# thiD, hydroxymethylpyrimidine kinase in Bordetella pertussis [Q7VTE4]

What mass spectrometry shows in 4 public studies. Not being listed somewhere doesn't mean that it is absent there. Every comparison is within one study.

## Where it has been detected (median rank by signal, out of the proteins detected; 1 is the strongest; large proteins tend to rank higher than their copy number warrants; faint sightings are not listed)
cultured cells; rank 590 of 1500 (3 studies, 500 to 620)

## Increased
hfq deletion vs wild type, both in iron-depleted medium, in Bordetella pertussis Tohama I cultured in Steiner-Scholte medium: 2.2x (n=4)
iron-depleted vs iron-replete medium, hfq mutant, in Bordetella pertussis Tohama I cultured in Steiner-Scholte medium: 3.4x (n=4)

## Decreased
hfq deletion vs wild type, both in iron-replete medium, in Bordetella pertussis Tohama I cultured in Steiner-Scholte medium: 3.4x (n=4)
iron-depleted vs iron-replete medium, wild type, in Bordetella pertussis Tohama I cultured in Steiner-Scholte medium: 2.1x (n=4)